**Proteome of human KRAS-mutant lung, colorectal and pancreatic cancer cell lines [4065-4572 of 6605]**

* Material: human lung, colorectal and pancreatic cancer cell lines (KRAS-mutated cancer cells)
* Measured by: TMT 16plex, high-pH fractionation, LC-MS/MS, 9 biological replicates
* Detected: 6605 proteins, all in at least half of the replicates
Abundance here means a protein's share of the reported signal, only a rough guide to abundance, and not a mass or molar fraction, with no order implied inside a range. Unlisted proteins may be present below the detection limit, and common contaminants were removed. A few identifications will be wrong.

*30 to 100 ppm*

| gene | protein |
| --- | --- |
| ABCB10 | ATP-binding cassette sub-family B member 10, mitochondrial |
| ABI2 | Abl interactor 2 |
| ACP6 | Lysophosphatidic acid phosphatase type 6 |
| AEBP2 | Zinc finger protein AEBP2 |
| AFTPH | Aftiphilin |
| AGPAT5 | 1-acyl-sn-glycerol-3-phosphate acyltransferase epsilon |
| AHCYL1 | S-adenosylhomocysteine hydrolase-like protein 1 |
| AKR1C2 | Aldo-keto reductase family 1 member C2 |
| AKT2 | RAC-beta serine/threonine-protein kinase |
| ALAS1 | 5-aminolevulinate synthase, non-specific, mitochondrial |
| ALG13 | UDP-N-acetylglucosamine transferase subunit ALG13 |
| AMPD3 | AMP deaminase 3 |
| ANAPC2 | Anaphase-promoting complex subunit 2 |
| ANAPC4 | Anaphase-promoting complex subunit 4 |
| ANPEP | Aminopeptidase N |
| APOL2 | Apolipoprotein L2 |
| APOOL | MICOS complex subunit MIC27 |
| APPL1 | DCC-interacting protein 13-alpha |
| ARIH2 | E3 ubiquitin-protein ligase ARIH2 |
| ARSA | Arylsulfatase A |
| ASCC1 | Activating signal cointegrator 1 complex subunit 1 |
| ATF2 | Cyclic AMP-dependent transcription factor ATF-2 |
| ATG12 | Ubiquitin-like protein ATG12 |
| ATG9A | Autophagy-related protein 9A |
| ATP11C | Phospholipid-transporting ATPase IG |
| ATP9A | Probable phospholipid-transporting ATPase IIA |
| B3GALT6 | Beta-1,3-galactosyltransferase 6 |
| B3GNT3 | N-acetyllactosaminide beta-1,3-N-acetylglucosaminyltransferase 3 |
| BASP1 | Brain acid soluble protein 1 |
| BCKDHB | 2-oxoisovalerate dehydrogenase subunit beta, mitochondrial |
| BCS1L | Mitochondrial chaperone BCS1 |
| BDH1 | D-beta-hydroxybutyrate dehydrogenase, mitochondrial |
| BLOC1S3 | Biogenesis of lysosome-related organelles complex 1 subunit 3 |
| C15orf40 | UPF0235 protein C15orf40 |
| C9orf40 | Uncharacterized protein C9orf40 |
| CACNA2D1 | Voltage-dependent calcium channel subunit alpha-2/delta-1 |
| CALCOCO2 | Calcium-binding and coiled-coil domain-containing protein 2 |
| CAV2 | Caveolin-2 |
| CAVIN2 | Caveolae-associated protein 2 |
| CBX8 | Chromobox protein homolog 8 |
| CCDC134 | Coiled-coil domain-containing protein 134 |
| CCDC167 | Coiled-coil domain-containing protein 167 |
| CCDC59 | Thyroid transcription factor 1-associated protein 26 |
| CCDC85C | Coiled-coil domain-containing protein 85C |
| CCDC9 | Coiled-coil domain-containing protein 9 |
| CCNH | Cyclin-H |
| CCNL1 | Cyclin-L1 |
| CDCA3 | Cell division cycle-associated protein 3 |
| CENPN | Centromere protein N |
| CEP85 | Centrosomal protein of 85 kDa |
| CERS2 | Ceramide synthase 2 |
| CHEK2 | Serine/threonine-protein kinase Chk2 |
| CHMP2B | Charged multivesicular body protein 2b |
| CHTF18 | Chromosome transmission fidelity protein 18 homolog |
| CHURC1 | Protein Churchill |
| CIAO2B | Cytosolic iron-sulfur assembly component 2B |
| CINP | Cyclin-dependent kinase 2-interacting protein |
| CLMN | Calmin |
| CLN5 | Bis(monoacylglycero)phosphate synthase CLN5 |
| CNPY4 | Protein canopy homolog 4 |
| COA6 | Cytochrome c oxidase assembly factor 6 homolog |
| COA7 | Cytochrome c oxidase assembly factor 7 |
| COG3 | Conserved oligomeric Golgi complex subunit 3 |
| COPS7A | COP9 signalosome complex subunit 7a |
| COPS7B | COP9 signalosome complex subunit 7b |
| CPNE2 | Copine-2 |
| CREBBP | CREB-binding protein |
| CRYL1 | Lambda-crystallin homolog |
| CTNNBIP1 | Beta-catenin-interacting protein 1 |
| CWC22 | Pre-mRNA-splicing factor CWC22 homolog |
| CWF19L2 | CWF19-like protein 2 |
| DAD1 | Dolichyl-diphosphooligosaccharide--protein glycosyltransferase subunit DAD1 |
| DAGLB | Diacylglycerol lipase-beta |
| DAPK3 | Death-associated protein kinase 3 |
| DCTD | Deoxycytidylate deaminase |
| DDX18 | ATP-dependent RNA helicase DDX18 |
| DESI1 | Desumoylating isopeptidase 1 |
| DLG3 | Disks large homolog 3 |
| DOCK6 | Dedicator of cytokinesis protein 6 |
| DR1 | Protein Dr1 |
| DTNB | Dystrobrevin beta |
| DUS1L | tRNA-dihydrouridine(16/17) synthase [NAD(P)(+)]-like |
| DUSP11 | RNA/RNP complex-1-interacting phosphatase |
| DUSP23 | Dual specificity protein phosphatase 23 |
| ELL | RNA polymerase II elongation factor ELL |
| ELP4 | Elongator complex protein 4 |
| ELP5 | Elongator complex protein 5 |
| ENOSF1 | Mitochondrial enolase superfamily member 1 |
| EPHB2 | Ephrin type-B receptor 2 |
| ERP44 | Endoplasmic reticulum resident protein 44 |
| ETV6 | Transcription factor ETV6 |
| EXOC6 | Exocyst complex component 6 |
| EXOSC1 | Exosome complex component CSL4 |
| FAM3A | Protein FAM3A |
| FAM83D | Protein FAM83D |
| GALK2 | N-acetylgalactosamine kinase |
| GALNT5 | Polypeptide N-acetylgalactosaminyltransferase 5 |
| GALT | Galactose-1-phosphate uridylyltransferase |
| GNAI1 | Guanine nucleotide-binding protein G(i) subunit alpha-1 |
| GNAQ | Guanine nucleotide-binding protein G(q) subunit alpha |
| GOLGA1 | Golgin subfamily A member 1 |
| GOLPH3L | Golgi phosphoprotein 3-like |
| GON7 | EKC/KEOPS complex subunit GON7 |
| GOSR1 | Golgi SNAP receptor complex member 1 |
| GPAT4 | Glycerol-3-phosphate acyltransferase 4 |
| GPATCH1 | G patch domain-containing protein 1 |
| GSK3B | Glycogen synthase kinase-3 beta |
| GSTM4 | Glutathione S-transferase Mu 4 |
| GTPBP6 | Putative GTP-binding protein 6 |
| HABP4 | Intracellular hyaluronan-binding protein 4 |
| HAUS7 | HAUS augmin-like complex subunit 7 |
| HSPG2 | Basement membrane-specific heparan sulfate proteoglycan core protein |
| ICAM1 | Intercellular adhesion molecule 1 |
| IFIT3 | Interferon-induced protein with tetratricopeptide repeats 3 |
| IFT25 | Intraflagellar transport protein 25 homolog |
| IFT81 | Intraflagellar transport protein 81 homolog |
| INTS2 | Integrator complex subunit 2 |
| INTS9 | Integrator complex subunit 9 |
| IPO13 | Importin-13 |
| IRF3 | Interferon regulatory factor 3 |
| ITM2B | Integral membrane protein 2B |
| ITPR1 | Inositol 1,4,5-trisphosphate-gated calcium channel ITPR1 |
| KATNAL1 | Katanin p60 ATPase-containing subunit A-like 1 |
| KATNB1 | Katanin p80 WD40 repeat-containing subunit B1 |
| KDM1B | Lysine-specific histone demethylase 2 |
| KIF18A | Kinesin-like protein KIF18A |
| KLHDC4 | Kelch domain-containing protein 4 |
| L3MBTL2 | Lethal(3)malignant brain tumor-like protein 2 |
| LAMB2 | Laminin subunit beta-2 |
| LAMP2 | Lysosome-associated membrane glycoprotein 2 |
| LARS1 | Leucine--tRNA ligase, cytoplasmic |
| LCLAT1 | Lysocardiolipin acyltransferase 1 |
| LENG1 | Leukocyte receptor cluster member 1 |
| LGALSL | Galectin-related protein |
| LPXN | Leupaxin |
| LRRC8C | Volume-regulated anion channel subunit LRRC8C |
| LSM5 | U6 snRNA-associated Sm-like protein LSm5 |
| MACROD1 | ADP-ribose glycohydrolase MACROD1 |
| MAD2L1 | Mitotic spindle assembly checkpoint protein MAD2A |
| MAGED1 | Melanoma-associated antigen D1 |
| MAP1A | Microtubule-associated protein 1A |
| MAP3K4 | Mitogen-activated protein kinase kinase kinase 4 |
| MAP4K5 | Mitogen-activated protein kinase kinase kinase kinase 5 |
| MAPK3 | Mitogen-activated protein kinase 3 |
| MAPKAP1 | Target of rapamycin complex 2 subunit MAPKAP1 |
| MCU | Calcium uniporter protein, mitochondrial |
| MED15 | Mediator of RNA polymerase II transcription subunit 15 |
| MED8 | Mediator of RNA polymerase II transcription subunit 8 |
| METTL1 | tRNA (guanine-N(7)-)-methyltransferase |
| MGA | MAX gene-associated protein |
| MGAT2 | Alpha-1,6-mannosyl-glycoprotein 2-beta-N-acetylglucosaminyltransferase |
| MGMT | Methylated-DNA--protein-cysteine methyltransferase |
| MICAL2 | [F-actin]-monooxygenase MICAL2 |
| MICALL2 | MICAL-like protein 2 |
| MIDEAS | Mitotic deacetylase-associated SANT domain protein |
| MLH1 | DNA mismatch repair protein Mlh1 |
| MMP14 | Matrix metalloproteinase-14 |
| MOB4 | MOB-like protein phocein |
| MRGBP | MRG/MORF4L-binding protein |
| MRM1 | rRNA methyltransferase 1, mitochondrial |
| MRPL16 | Large ribosomal subunit protein uL16m |
| MRPS18B | Small ribosomal subunit protein mS40 |
| MRPS21 | Small ribosomal subunit protein bS21m |
| MRPS33 | Small ribosomal subunit protein mS33 |
| MT-ND4 | NADH-ubiquinone oxidoreductase chain 4 |
| MTM1 | Myotubularin |
| MTMR12 | Myotubularin-related protein 12 |
| MTO1 | 5-taurinomethyluridine-[tRNA] synthase subunit MTO1, mitochondrial |
| MVB12A | Multivesicular body subunit 12A |
| MYH11 | Myosin-11 |
| NAA30 | N-alpha-acetyltransferase 30 |
| NADSYN1 | Glutamine-dependent NAD(+) synthetase |
| NBEAL1 | Neurobeachin-like protein 1 |
| NCOA6 | Nuclear receptor coactivator 6 |
| NDUFA11 | NADH dehydrogenase [ubiquinone] 1 alpha subcomplex subunit 11 |
| NDUFA7 | NADH dehydrogenase [ubiquinone] 1 alpha subcomplex subunit 7 |
| NDUFB4 | NADH dehydrogenase [ubiquinone] 1 beta subcomplex subunit 4 |
| NDUFB5 | NADH dehydrogenase [ubiquinone] 1 beta subcomplex subunit 5, mitochondrial |
| NDUFS4 | NADH dehydrogenase [ubiquinone] iron-sulfur protein 4, mitochondrial |
| NDUFS7 | NADH dehydrogenase [ubiquinone] iron-sulfur protein 7, mitochondrial |
| NECTIN2 | Nectin-2 |
| NEU1 | Sialidase-1 |
| NHERF2 | Na(+)/H(+) exchange regulatory cofactor NHE-RF2 |
| NIT1 | Deaminated glutathione amidase |
| NLRX1 | NLR family member X1 |
| NME6 | Nucleoside diphosphate kinase 6 |
| NNMT | Nicotinamide N-methyltransferase |
| NOTCH2 | Neurogenic locus notch homolog protein 2 |
| NSUN6 | tRNA (cytosine(72)-C(5))-methyltransferase NSUN6 |
| NUCKS1 | Nuclear ubiquitous casein and cyclin-dependent kinase substrate 1 |
| NUDT16L1 | Tudor-interacting repair regulator protein |
| NUP42 | Nucleoporin NUP42 |
| OARD1 | ADP-ribose glycohydrolase OARD1 |
| OXR1 | Oxidation resistance protein 1 |
| P3H2 | Prolyl 3-hydroxylase 2 |
| PALD1 | Paladin |
| PARP9 | Protein mono-ADP-ribosyltransferase PARP9 |
| PAXX | Protein PAXX |
| PCBP3 | Poly(rC)-binding protein 3 |
| PCDH1 | Protocadherin-1 |
| PCYT2 | Ethanolamine-phosphate cytidylyltransferase |
| PHKA1 | Phosphorylase b kinase regulatory subunit alpha, skeletal muscle isoform |
| PIGO | GPI ethanolamine phosphate transferase 3, catalytic subunit |
| PKP4 | Plakophilin-4 |
| PLA2G4A | Cytosolic phospholipase A2 |
| PLAUR | Urokinase plasminogen activator surface receptor |
| PLCD3 | 1-phosphatidylinositol 4,5-bisphosphate phosphodiesterase delta-3 |
| PLGRKT | Plasminogen receptor (KT) |
| PMF1 | Polyamine-modulated factor 1 |
| PNISR | Arginine/serine-rich protein PNISR |
| PNPLA2 | Patatin-like phospholipase domain-containing protein 2 |
| POGLUT2 | Protein O-glucosyltransferase 2 |
| POU2F1 | POU domain, class 2, transcription factor 1 |
| PPP1R21 | Protein phosphatase 1 regulatory subunit 21 |
| PPP2R5C | Serine/threonine-protein phosphatase 2A 56 kDa regulatory subunit gamma isoform |
| PPP4R2 | Serine/threonine-protein phosphatase 4 regulatory subunit 2 |
| PPP6R2 | Serine/threonine-protein phosphatase 6 regulatory subunit 2 |
| PRCP | Lysosomal Pro-X carboxypeptidase |
| PRKACB | cAMP-dependent protein kinase catalytic subunit beta |
| PROSER2 | Proline and serine-rich protein 2 |
| PTGR3 | Prostaglandin reductase 3 |
| PTK7 | Inactive tyrosine-protein kinase 7 |
| PUM2 | Pumilio homolog 2 |
| PYCR3 | Pyrroline-5-carboxylate reductase 3 |
| PYGO2 | Pygopus homolog 2 |
| RALGPS2 | Ras-specific guanine nucleotide-releasing factor RalGPS2 |
| RASA3 | Ras GTPase-activating protein 3 |
| RASAL2 | Ras GTPase-activating protein nGAP |
| RBBP9 | Serine hydrolase RBBP9 |
| RDH14 | Retinol dehydrogenase 14 |
| RELA | Transcription factor p65 |
| RNASEH2B | Ribonuclease H2 subunit B |
| RNF113A | E3 ubiquitin-protein ligase RNF113A |
| RNF181 | E3 ubiquitin-protein ligase RNF181 |
| RNF2 | E3 ubiquitin-protein ligase RING2 |
| RNGTT | mRNA-capping enzyme |
| RPE | Ribulose-phosphate 3-epimerase |
| RPS6KB1 | Ribosomal protein S6 kinase beta-1 |
| SCAP | Sterol regulatory element-binding protein cleavage-activating protein |
| SCARB1 | Scavenger receptor class B member 1 |
| SCD | Stearoyl-CoA desaturase |
| SDSL | Serine dehydratase-like |
| SEC11C | Signal peptidase complex catalytic subunit SEC11C |
| SELENOS | Selenoprotein S |
| SERPINE2 | Glia-derived nexin |
| SETDB1 | Histone-lysine N-methyltransferase SETDB1 |
| SGSH | N-sulphoglucosamine sulphohydrolase |
| SH2D4A | SH2 domain-containing protein 4A |
| SHPK | Sedoheptulokinase |
| SIPA1L1 | Signal-induced proliferation-associated 1-like protein 1 |
| SKA3 | Spindle and kinetochore-associated protein 3 |
| SLC12A7 | Solute carrier family 12 member 7 |
| SLC25A19 | Mitochondrial thiamine pyrophosphate carrier |
| SLC25A20 | Mitochondrial carnitine/acylcarnitine carrier protein |
| SLC2A1 | Solute carrier family 2, facilitated glucose transporter member 1 |
| SLC2A3 | Solute carrier family 2, facilitated glucose transporter member 3 |
| SLC38A10 | Solute carrier family 38 member 10 |
| SLC39A14 | Metal cation symporter ZIP14 |
| SLC44A1 | Choline transporter-like protein 1 |
| SLC44A2 | Choline transporter-like protein 2 |
| SLC7A5 | Large neutral amino acids transporter small subunit 1 |
| SLU7 | Pre-mRNA-splicing factor SLU7 |
| SMAP2 | Stromal membrane-associated protein 2 |
| SMARCA2 | SWI/SNF-related matrix-associated actin-dependent regulator of chromatin subfamily A member 2 |
| SNCG | Gamma-synuclein |
| SNF8 | Vacuolar-sorting protein SNF8 |
| SNX7 | Sorting nexin-7 |
| SPAG1 | Sperm-associated antigen 1 |
| SPATS2 | Spermatogenesis-associated serine-rich protein 2 |
| SPEN | Msx2-interacting protein |
| SPINT2 | Kunitz-type protease inhibitor 2 |
| SPOUT1 | 28S rRNA (uridine-N(3))-methyltransferase |
| STAT2 | Signal transducer and activator of transcription 2 |
| STEEP1 | STING ER exit protein |
| STK17A | Serine/threonine-protein kinase 17A |
| STK32C | Serine/threonine-protein kinase 32C |
| STK38L | Serine/threonine-protein kinase 38-like |
| STX4 | Syntaxin-4 |
| SUPT16H | FACT complex subunit SPT16 |
| SURF1 | Surfeit locus protein 1 |
| SYK | Tyrosine-protein kinase SYK |
| SYNGR2 | Synaptogyrin-2 |
| TAF9B | Transcription initiation factor TFIID subunit 9B |
| TANGO6 | Transport and Golgi organization protein 6 homolog |
| TBC1D10A | TBC1 domain family member 10A |
| TBC1D23 | TBC1 domain family member 23 |
| TCP11L1 | T-complex protein 11-like protein 1 |
| THAP12 | 52 kDa repressor of the inhibitor of the protein kinase |
| TIA1 | Cytotoxic granule associated RNA binding protein TIA1 |
| TIGAR | Fructose-2,6-bisphosphatase TIGAR |
| TMA7 | Translation machinery-associated protein 7 |
| TMEM201 | Transmembrane protein 201 |
| TMEM30A | Cell cycle control protein 50A |
| TMLHE | Trimethyllysine dioxygenase, mitochondrial |
| TPRN | Taperin |
| TRA2A | Transformer-2 protein homolog alpha |
| TRAPPC11 | Trafficking protein particle complex subunit 11 |
| TRIM11 | E3 ubiquitin-protein ligase TRIM11 |
| TRIM24 | Transcription intermediary factor 1-alpha |
| TRIM5 | Tripartite motif-containing protein 5 |
| TRMT2A | tRNA (uracil-5-)-methyltransferase homolog A |
| TRPV2 | Transient receptor potential cation channel subfamily V member 2 |
| TSR2 | Pre-rRNA-processing protein TSR2 homolog |
| TTC13 | Tetratricopeptide repeat protein 13 |
| TTL | Tubulin--tyrosine ligase |
| TXN2 | Thioredoxin, mitochondrial |
| TXNRD2 | Thioredoxin reductase 2, mitochondrial |
| TYMP | Thymidine phosphorylase |
| UBE2L6 | Ubiquitin/ISG15-conjugating enzyme E2 L6 |
| UGT1A6 | UDP-glucuronosyltransferase 1A6 |
| UNK | RING finger protein unkempt homolog |
| UQCC1 | Ubiquinol-cytochrome c reductase complex assembly factor 1 |
| USP28 | Ubiquitin carboxyl-terminal hydrolase 28 |
| USP36 | Ubiquitin carboxyl-terminal hydrolase 36 |
| UTP23 | rRNA-processing protein UTP23 homolog |
| UXS1 | UDP-glucuronic acid decarboxylase 1 |
| UXT | Protein UXT |
| VIL1 | Villin-1 |
| VMA12 | Vacuolar ATPase assembly protein VMA12 |
| VSIG10 | V-set and immunoglobulin domain-containing protein 10 |
| VWA5A | von Willebrand factor A domain-containing protein 5A |
| WASHC3 | WASH complex subunit 3 |
| WDFY1 | WD repeat and FYVE domain-containing protein 1 |
| WDR55 | WD repeat-containing protein 55 |
| XPNPEP3 | Xaa-Pro aminopeptidase 3 |
| YTHDF1 | YTH domain-containing family protein 1 |
| ZBTB7A | Zinc finger and BTB domain-containing protein 7A |
| ZC3H13 | Zinc finger CCCH domain-containing protein 13 |
| ZC3H7A | Zinc finger CCCH domain-containing protein 7A |
| ZC3H7B | Zinc finger CCCH domain-containing protein 7B |
| ZMYM2 | Zinc finger MYM-type protein 2 |
| ZMYND11 | Zinc finger MYND domain-containing protein 11 |
| ZNF207 | BUB3-interacting and GLEBS motif-containing protein ZNF207 |
| ZNF326 | DBIRD complex subunit ZNF326 |

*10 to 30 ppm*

| symbol | protein name |
| --- | --- |
| ABT1 | Activator of basal transcription 1 |
| ACBD6 | Acyl-CoA-binding domain-containing protein 6 |
| ACTBL2 | Beta-actin-like protein 2 |
| ACTR5 | Actin-related protein 5 |
| AKAP17A | A-kinase anchor protein 17A |
| ANKRD13A | Ankyrin repeat domain-containing protein 13A |
| ANKRD39 | Ankyrin repeat domain-containing protein 39 |
| ANTXR2 | Anthrax toxin receptor 2 |
| ARAP3 | Arf-GAP with Rho-GAP domain, ANK repeat and PH domain-containing protein 3 |
| ARMC5 | Armadillo repeat-containing protein 5 |
| ARMC9 | LisH domain-containing protein ARMC9 |
| AVEN | Cell death regulator Aven |
| B4GALT1 | Beta-1,4-galactosyltransferase 1 |
| BCAM | Basal cell adhesion molecule |
| BORCS5 | BLOC-1-related complex subunit 5 |
| BRI3BP | BRI3-binding protein |
| C1orf50 | Uncharacterized protein C1orf50 |
| C5orf22 | UPF0489 protein C5orf22 |
| CA2 | Carbonic anhydrase 2 |
| CAPN7 | Calpain-7 |
| CAVIN3 | Caveolae-associated protein 3 |
| CCNT1 | Cyclin-T1 |
| CDC42EP1 | Cdc42 effector protein 1 |
| CDIPT | CDP-diacylglycerol--inositol 3-phosphatidyltransferase |
| CHMP1B | Charged multivesicular body protein 1b |
| CHUK | Inhibitor of nuclear factor kappa-B kinase subunit alpha |
| CKS2 | Cyclin-dependent kinases regulatory subunit 2 |
| CLU | Clusterin |
| CNNM4 | Metal transporter CNNM4 |
| COG8 | Conserved oligomeric Golgi complex subunit 8 |
| COL7A1 | Collagen alpha-1(VII) chain |
| COMMD3 | COMM domain-containing protein 3 |
| COQ6 | Ubiquinone biosynthesis monooxygenase COQ6, mitochondrial |
| COQ8A | Atypical kinase COQ8A, mitochondrial |
| CRYBG3 | Very large A-kinase anchor protein |
| CWC25 | Pre-mRNA-splicing factor CWC25 homolog |
| CYB5R2 | NADH-cytochrome b5 reductase 2 |
| CYP20A1 | Cytochrome P450 20A1 |
| D2HGDH | D-2-hydroxyglutarate dehydrogenase, mitochondrial |
| DCP1B | mRNA-decapping enzyme 1B |
| DCTN6 | Dynactin subunit 6 |
| DDX28 | Probable ATP-dependent RNA helicase DDX28 |
| DHRS1 | Dehydrogenase/reductase SDR family member 1 |
| DHRS11 | Dehydrogenase/reductase SDR family member 11 |
| DHX33 | ATP-dependent RNA helicase DHX33 |
| DNAAF2 | Protein kintoun |
| DNM1 | Dynamin-1 |
| DPF2 | Zinc finger protein ubi-d4 |
| DPH2 | 2-(3-amino-3-carboxypropyl)histidine synthase subunit 2 |
| DYM | Dymeclin |
| EHMT2 | Histone-lysine N-methyltransferase EHMT2 |
| EIF1AD | Probable RNA-binding protein EIF1AD |
| FAM111A | Serine protease FAM111A |
| FAM111B | Serine protease FAM111B |
| FBXO2 | F-box only protein 2 |
| FNBP1 | Formin-binding protein 1 |
| FOCAD | Focadhesin |
| FSAF1 | 40S small subunit processome assembly factor 1 |
| FYTTD1 | UAP56-interacting factor |
| GEMIN6 | Gem-associated protein 6 |
| GFUS | GDP-L-fucose synthase |
| GGA2 | ADP-ribosylation factor-binding protein GGA2 |
| GPALPP1 | GPALPP motifs-containing protein 1 |
| GPRC5C | G-protein coupled receptor family C group 5 member C |
| GRB7 | Growth factor receptor-bound protein 7 |
| GSDME | Gasdermin-E |
| GSTZ1 | Maleylacetoacetate isomerase |
| GTF2H3 | General transcription factor IIH subunit 3 |
| H2AC6 | Histone H2A type 1-C |
| HIKESHI | Protein Hikeshi |
| HOOK1 | Protein Hook homolog 1 |
| HYI | Putative hydroxypyruvate isomerase |
| IFIT1 | Antiviral innate immune response effector IFIT1 |
| INTS15 | Integrator complex subunit 15 |
| ITM2C | Integral membrane protein 2C |
| KBTBD2 | Kelch repeat and BTB domain-containing protein 2 |
| KCMF1 | E3 ubiquitin-protein ligase KCMF1 |
| KIF1B | Kinesin-like protein KIF1B |
| KLF16 | Krueppel-like factor 16 |
| L3HYPDH | Trans-3-hydroxy-L-proline dehydratase |
| LACTB | Serine beta-lactamase-like protein LACTB, mitochondrial |
| LAMA5 | Laminin subunit alpha-5 |
| LLGL1 | Lethal(2) giant larvae protein homolog 1 |
| LMBRD2 | G-protein coupled receptor-associated protein LMBRD2 |
| LONP2 | Lon protease homolog 2, peroxisomal |
| LPCAT4 | Lysophospholipid acyltransferase LPCAT4 |
| LYRM4 | LYR motif-containing protein 4 |
| MAN1A2 | Mannosyl-oligosaccharide 1,2-alpha-mannosidase IB |
| MANEAL | Glycoprotein endo-alpha-1,2-mannosidase-like protein |
| MAPK8 | Mitogen-activated protein kinase 8 |
| MCRIP1 | Mapk-regulated corepressor-interacting protein 1 |
| MEA1 | Male-enhanced antigen 1 |
| MED10 | Mediator of RNA polymerase II transcription subunit 10 |
| MED21 | Mediator of RNA polymerase II transcription subunit 21 |
| MKLN1 | Muskelin |
| MLF2 | Myeloid leukemia factor 2 |
| MLLT11 | Protein AF1q |
| MOB2 | MOB kinase activator 2 |
| MPHOSPH8 | M-phase phosphoprotein 8 |
| MRFAP1 | MORF4 family-associated protein 1 |
| MRPL52 | Large ribosomal subunit protein mL52 |
| MRPS11 | Small ribosomal subunit protein uS11m |
| MTG2 | Mitochondrial ribosome-associated GTPase 2 |
| MTIF3 | Translation initiation factor IF-3, mitochondrial |
| MTMR9 | Myotubularin-related protein 9 |
| NAA15 | N-alpha-acetyltransferase 15, NatA auxiliary subunit |
| NDUFA8 | NADH dehydrogenase [ubiquinone] 1 alpha subcomplex subunit 8 |
| NDUFAF5 | Arginine-hydroxylase NDUFAF5, mitochondrial |
| NECAP1 | Adaptin ear-binding coat-associated protein 1 |
| NR1H3 | Oxysterols receptor LXR-alpha |
| NR2F6 | Nuclear receptor subfamily 2 group F member 6 |
| NSL1 | Kinetochore-associated protein NSL1 homolog |
| NUDT12 | NAD-capped RNA hydrolase NUDT12 |
| NUMBL | Numb-like protein |
| OSBPL2 | Oxysterol-binding protein-related protein 2 |
| PARL | Presenilin-associated rhomboid-like protein, mitochondrial |
| PARP10 | Protein mono-ADP-ribosyltransferase PARP10 |
| PARS2 | Probable proline--tRNA ligase, mitochondrial |
| PDK2 | [Pyruvate dehydrogenase (acetyl-transferring)] kinase isozyme 2, mitochondrial |
| PFKFB2 | 6-phosphofructo-2-kinase/fructose-2,6-bisphosphatase 2 |
| PLA2G15 | Lysosomal phospholipase A and acyltransferase |
| PLAU | Urokinase-type plasminogen activator |
| PMS2 | Mismatch repair endonuclease PMS2 |
| PNMA1 | Paraneoplastic antigen Ma1 |
| POC5 | Centrosomal protein POC5 |
| POLR2F | DNA-directed RNA polymerases I, II, and III subunit RPABC2 |
| PRORP | Mitochondrial ribonuclease P catalytic subunit |
| PSMB10 | Proteasome subunit beta type-10 |
| PSMG4 | Proteasome assembly chaperone 4 |
| PTPN9 | Tyrosine-protein phosphatase non-receptor type 9 |
| PTPRF | Receptor-type tyrosine-protein phosphatase F |
| RAB11A | Ras-related protein Rab-11A |
| RAB34 | Ras-related protein Rab-34 |
| RABEP2 | Rab GTPase-binding effector protein 2 |
| RAI1 | Retinoic acid-induced protein 1 |
| RANBP10 | Ran-binding protein 10 |
| RBM23 | Probable RNA-binding protein 23 |
| RHOT1 | Mitochondrial Rho GTPase 1 |
| RIPK2 | Receptor-interacting serine/threonine-protein kinase 2 |
| RNASEL | 2-5A-dependent ribonuclease |
| RRAGC | Ras-related GTP-binding protein C |
| RSAD1 | Radical S-adenosyl methionine domain-containing protein 1, mitochondrial |
| RTL1 | Retrotransposon-like protein 1 |
| RUSF1 | RUS family member 1 |
| RXRB | Retinoic acid receptor RXR-beta |
| SACS | Sacsin |
| SARG | Specifically androgen-regulated gene protein |
| SKP2 | S-phase kinase-associated protein 2 |
| SLC35A4 | SLC35A4 upstream open reading frame protein |
| SMAD3 | Mothers against decapentaplegic homolog 3 |
| SURF2 | Surfeit locus protein 2 |
| SYF2 | Pre-mRNA-splicing factor SYF2 |
| TAF5 | Transcription initiation factor TFIID subunit 5 |
| TCF25 | Ribosome quality control complex subunit TCF25 |
| TGFB1 | Transforming growth factor beta-1 proprotein |
| TIMM21 | Mitochondrial import inner membrane translocase subunit Tim21 |
| TLN2 | Talin-2 |
| TOMM6 | Mitochondrial import receptor subunit TOM6 homolog |
| TOR1B | Torsin-1B |
| TRIM32 | E3 ubiquitin-protein ligase TRIM32 |
| TSC2 | Tuberin |
| TST | Thiosulfate sulfurtransferase |
| UBAC2 | Ubiquitin-associated domain-containing protein 2 |
| UBE2A | Ubiquitin-conjugating enzyme E2 A |
| UBE2L5 | Ubiquitin-conjugating enzyme E2 L5 |
| UBR3 | E3 ubiquitin-protein ligase UBR3 |
| UNC119B | Protein unc-119 homolog B |
| VARS2 | Valine--tRNA ligase, mitochondrial |
| WASHC2A | WASH complex subunit 2A |
| WLS | Protein wntless homolog |
| XXYLT1 | Xyloside xylosyltransferase 1 |
| XYLB | Xylulose kinase |
| ZDHHC5 | Palmitoyltransferase ZDHHC5 |
| ZNFX1 | NFX1-type zinc finger-containing protein 1 |